Bile acids in stool from people with an ileal pouch after colectomy for familial adenomatous polyposis

Stool was collected at clinic visits from people who had their colon removed for familial adenomatous polyposis and an ileal pouch-anal anastomosis built from the terminal ileum. None were taking antibiotics or probiotics. A targeted LC-MS/MS panel measured free, glycine-conjugated and taurine-conjugated bile acids. Primary bile acids are made by the liver, and gut bacteria deconjugate them and convert them into secondary forms such as deoxycholic and lithocholic acid.

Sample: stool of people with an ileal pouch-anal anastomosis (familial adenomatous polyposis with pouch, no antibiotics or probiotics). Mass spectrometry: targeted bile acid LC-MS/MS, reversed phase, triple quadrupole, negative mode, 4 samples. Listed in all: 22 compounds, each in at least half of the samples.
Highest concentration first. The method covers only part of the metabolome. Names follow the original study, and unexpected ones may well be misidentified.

* Cholic acid
* Chenodeoxycholic acid [found in 3 of 4]
* Glycocholic acid
* Ursodeoxycholic acid
* Taurocholic acid
* Deoxycholic acid
* Lithocholic acid
* Glycochenodeoxycholic acid
* Taurochenodeoxycholic acid
* Isolithocholic acid
* Glycohyocholic acid [found in 2 of 4]
* Tauro-beta-muricholic acid
* Taurohyodeoxycholic acid
* Tauro-alpha-muricholic acid
* Glycoursodeoxycholic acid
* 3alpha,7alpha,12alpha-Trihydroxycholestanoic acid
* Hyocholic acid
* Taurodeoxycholic acid [found in 3 of 4]
* Taurolithocholic acid [found in 3 of 4]
* Glycodeoxycholic acid [found in 3 of 4]
* beta-Muricholic acid
* Hyodeoxycholic acid [found in 2 of 4]

The primary bile acids cholic and chenodeoxycholic acid lead the list, ahead of the secondary bile acids deoxycholic and lithocholic acid. Glycocholic and taurocholic acid are still readily measured, so part of the pool leaves the pouch without bacterial deconjugation. Ursodeoxycholic acid, formed by bacterial 7β-epimerization of chenodeoxycholic acid in the human gut, is also prominent.